== Mus musculus Transcriptional protein SWT1 (Swt1) ==

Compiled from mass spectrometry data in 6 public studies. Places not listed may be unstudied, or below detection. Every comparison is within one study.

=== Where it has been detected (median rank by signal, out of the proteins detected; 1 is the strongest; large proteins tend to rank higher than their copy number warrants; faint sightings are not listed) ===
• forearm bone | no. 1400 of 6400 (1 study)
• IMG microglial cells | no. 1700 of 8300 (1 study)
• femur | no. 1500 of 6200 (1 study)
• pelvis | no. 1600 of 6100 (1 study)
• calvaria | no. 1900 of 4600 (1 study)
• spermatogonia | no. 2300 of 4600 (1 study)
• spermatocytes | no. 4400 of 7000 (1 study)
• testis | no. 5400 of 8400 (1 study)

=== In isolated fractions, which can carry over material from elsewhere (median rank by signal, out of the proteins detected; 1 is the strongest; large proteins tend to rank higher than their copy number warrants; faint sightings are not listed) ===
• embryonic stem cells, chromatin | no. 820 of 7900 (1 study)

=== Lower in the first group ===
• sorted male germ cells from mouse testis; early pachytene vs zygotene spermatocytes: 2.4x (n=3)